**Nucleoside diphosphate-linked moiety X motif 6 (NUDT6) in Homo sapiens [P53370]**

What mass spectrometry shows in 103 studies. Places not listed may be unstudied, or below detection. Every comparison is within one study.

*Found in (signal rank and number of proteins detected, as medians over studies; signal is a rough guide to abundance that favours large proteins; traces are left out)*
  colon goblet cells | rank 1900 of 6800 (1 study)
  heart left ventricle | rank 2000 of 6800 (2 studies)
  hepatocytes | rank 1500 of 3500 (7 studies, 830 to 1700)
  primary hepatocytes | rank 2000 of 5400 (2 studies, 1800 to 2100)
  hepatocyte spheroids | rank 1600 of 3400 (2 studies, 900 to 2400)
  kidney tubulointerstitium | rank 2400 of 6800 (1 study)
  kidney tubules | rank 2100 of 5000 (1 study)
  kidney cortex | rank 2400 of 6200 (1 study)
  liver spheroids | rank 2400 of 5900 (1 study)
  liver | rank 2200 of 4900 (15 studies, middle half 1900 to 2600)
  heart | rank 2100 of 4200 (1 study)
  LNCaP cells | rank 2700 of 6400 (2 studies, 1700 to 3700)
  interventricular septum | rank 2500 of 5400 (1 study)
  left ventricle myocardium | rank 1800 of 2700 (1 study)
  kidney | rank 2200 of 4200 (4 studies, 2000 to 4100)
  myocardium | rank 1800 of 2800 (1 study)
  right ventricle myocardium | rank 1800 of 2600 (1 study)
  left ventricle | rank 2500 of 5000 (5 studies, 2200 to 3600)
  right atrium | rank 2600 of 5300 (1 study)
  subcutaneous adipose tissue | rank 2400 of 3900 (1 study)
  left atrium | rank 2800 of 5300 (1 study)
  LNCaP AI cells | rank 3200 of 6700 (1 study)
  cardiac organoids | rank 2300 of 3400 (1 study)
  colon organoids | rank 3500 of 7500 (1 study)
  transplanted colon organoids | rank 3000 of 4700 (1 study)
  colorectal tumor | rank 4500 of 10000 (1 study)
  metastatic pancreatic ductal adenocarcinoma tumor | rank 4100 of 7000 (1 study)
  GP2d cells | rank 4200 of 6700 (1 study)
  MCF-7 cells | rank 4500 of 7900 (4 studies, 3400 to 5700)
  AML cells | rank 4300 of 6600 (1 study)
  proximal tubular epithelial cells | rank 4200 of 6400 (1 study)
  LS180 cells | rank 5600 of 11000 (1 study)
  brain | rank 4300 of 6300 (1 study)
  microglia | rank 4600 of 7200 (1 study)
  N/TERT-1 keratinocytes | rank 4600 of 6900 (1 study)
  iPSC-derived macrophages | rank 5300 of 9100 (1 study)
  PSN1 cells | rank 5300 of 8900 (1 study)
  jejunal enteroids | rank 4700 of 6700 (1 study)
  HEK293T cells | rank 5200 of 8300 (2 studies, 5100 to 5200)
  medulloblastoma | rank 5300 of 8200 (1 study)
  mobilized peripheral blood CD34+ cells | rank 5300 of 8300 (1 study)
  Huh7 cells | rank 5100 of 7400 (1 study)
  medulloblastoma tumor | rank 5400 of 8300 (1 study)
  MV4-11 cells | rank 5100 of 7400 (1 study)
  D283 Med cells | rank 5800 of 9600 (1 study)
  lymphoma cell lines | rank 5800 of 9100 (1 study)
  HT-1080 cells | rank 5600 of 8500 (2 studies, 5200 to 5900)
  Flp-In T-REx 293 cells | rank 5700 of 8300 (1 study)
  A549 cells (Homo sapiens with Influenza A virus) | rank 5800 of 8600 (1 study)
  U2OS cells | rank 6100 of 8700 (1 study)
  prostate cancer cells | rank 6500 of 9600 (1 study)
  MDA-MB-231 cells | rank 6500 of 9400 (1 study)
  Merkel cell carcinoma xenograft tumor (Homo sapiens with Mus musculus) | rank 7000 of 11000 (1 study)

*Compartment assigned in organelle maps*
  mitochondrion | NCI-H1975 cells, NCI-H727 cells, liver, HEK293 cells
  mitochondrial matrix | HCC827 cells, NCI-H322 cells

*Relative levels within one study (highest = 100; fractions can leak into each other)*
  autonomic ganglia cancer cell lines 100, prostate cancer cell lines 76, biliary tract cancer cell lines 63, endometrium cancer cell lines 59, down to kidney cancer cell lines 27
  HCC1419 cells 100, CAL-51 cells 49, MCF7 cells 41, SUM149PT cells 32, down to HCC38 cells 24
  hepatocytes 100, Kupffer cells 3
  Kasumi-10 cells 100, MN-60 cells 89, COG-LL-356h cells 80, P30-OHKUBO cells 70, down to HPB-ALL cells 23

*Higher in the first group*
  human 22Rv1 prostate cancer cells vs human RWPE-1 benign prostate epithelial cells | 22Rv1 prostate cancer cells vs benign RWPE-1 cells, both in MEM | 3.1x (n=3)
  cultured human cells | STM METTL3 inhibitor vs DMSO | 1.8x (n=4)
  adipocytes differentiated in culture from stromal vascular fraction cells of human subcutaneous adipose tissue | rosiglitazone vs solvent control | quantified only in rosiglitazone (n=7)
  patient-derived GNS166 glioma stem cells cultured as adherent neural stem cell cultures | 5 µM FRB44 vs untreated | 1.9x (n=4)
  patient-derived GNS166 glioma stem cells cultured as adherent neural stem cell cultures | 5 µM FRB56 vs untreated | 1.9x (n=4)
  human KOLF2.1J iPSCs differentiated into neurons in culture | day 3 of neuronal differentiation vs undifferentiated iPSCs | 7x (n=5)
  human KOLF2.1J iPSCs differentiated into neurons in culture | day 7 of neuronal differentiation vs undifferentiated iPSCs | 4.8x (n=5)
  human KOLF2.1J iPSCs differentiated into neurons in culture | day 10 of neuronal differentiation vs undifferentiated iPSCs | 4.2x (n=5)
  human KOLF2.1J iPSCs differentiated into neurons in culture | day 14 of neuronal differentiation vs undifferentiated iPSCs | 3.3x (n=5)
  human Ff-I01 iPSCs differentiated into hepatocyte-like cells in 2D culture | day 13 of differentiation vs day 0 iPSCs | 2.2x (n=3)
  human Ff-I01 iPSCs differentiated into hepatocyte-like cells in 2D culture | day 17 of differentiation vs day 0 iPSCs | 3.3x (n=2)
  human Ff-I01 iPSCs differentiated into hepatocyte-like cells in 2D culture | day 21 of differentiation vs day 0 iPSCs | 1.7x (n=3)
  human LNCaP prostate cancer cells vs human RWPE-1 benign prostate epithelial cells | LNCaP prostate cancer cells vs benign RWPE-1 cells, both in MEM | 4.4x (n=3)
  human ReNcell neural stem cells differentiated into neurons | day 18 vs day 0 of neuronal induction, 2D culture | 1.6x (n=2)
  human ReNcell neural stem cells differentiated into neurons | day 8 vs day 0 of neuronal induction, 3D culture | 1.6x (n=2)
  human ReNcell neural stem cells differentiated into neurons | day 18 vs day 0 of neuronal induction, 3D culture | 1.4x (n=2)
  human SH-SY5Y neuroblastoma cells | retinoic acid in 10% FBS for 6 days vs undifferentiated | 2.9x (n=3)
  human SH-SY5Y neuroblastoma cells | differentiation for 10 days vs undifferentiated, wild type | 1.7x (n=3)
  vastus lateralis skeletal muscle of adult men | long-term endurance training vs untrained, in men | 1.4x (n=9)
  vastus lateralis skeletal muscle of adult women | long-term endurance training vs untrained, in women | 1.7x (n=8)

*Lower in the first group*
  human acute myeloid leukaemia cells | TGS1 knockdown vs control shRNA | 1.6x (n=3)
  human HEK293T cells | chronic heat stress 39 °C for 1 day vs 37 °C, wild type | 24x (n=3)
  human HEK293T cells | chronic heat stress 39 °C for 4 days vs 37 °C, wild type | 3.8x (n=3)
  human HEK293T cells | chronic heat stress 39 °C for 1 day vs 37 °C, Hsp90α knockout | 1.5x (n=3)
  human HEK293T cells | chronic heat stress 39 °C for 4 days vs 37 °C, Hsp90α knockout | 4x (n=3)
  human HT-1080 fibrosarcoma cells | elesclomol with CuCl2 vs vehicle (DMSO) | 1.6x (n=3)
  human K029A melanoma cells | chronic BRAF-inhibitor resistant vs parental, both DMSO-treated | 1.9x (n=3)
  human K562 leukemia cells | CDS2 knockout vs control sgRNA | 1.5x (n=4)
  liver tissue from patients with hepatocellular carcinoma | hepatocellular carcinoma tumor vs adjacent non-tumor tissue | 4.7x (n=124)
  liver tissue of hepatocellular carcinoma patients | hepatocellular carcinoma tumor vs matched adjacent non-tumor tissue | 3.5x (n=8)
  formalin-fixed paraffin-embedded liver tissue from patients with hepatocellular carcinoma | lymphocyte-rich hepatocellular carcinoma vs adjacent normal tissue | 2.9x (n=13)
  RIPA-soluble protein fraction of human liver tissue | severe alcohol-related hepatitis vs healthy liver | 1.7x (n=11)
  RIPA-soluble protein fraction of human liver tissue | alcohol-related cirrhosis vs healthy liver | 1.6x (n=11)
  early-stage non-small cell lung cancer tumours | large cell neuroendocrine carcinoma vs adenocarcinoma | 1.3x (n=10)
  human MCF7 breast cancer cells | tamoxifen-resistant (TAMR) cells with 4-hydroxytamoxifen vs parental cells in normal medium | 2.3x (n=3)
  in vitro differentiated human SGBS adipocytes | 10 µM TBBPA vs DMSO (8 days) | 1.8x (n=4)
  human VCaP prostate cancer cells after 2 days in hormone-deprived medium | 1 nM R1881 for 28 h vs DMSO | 1.5x (n=3)

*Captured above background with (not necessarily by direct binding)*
  XO44 probe pull-downs from human MV4-11 cells | 1 µM XO44 probe vs no probe (DMSO only) | quantified only in Probe only (n=2)

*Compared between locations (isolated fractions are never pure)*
  Homo sapiens | hepatic stellate cells vs hepatocytes | quantified only in Hepatocytes (n=3)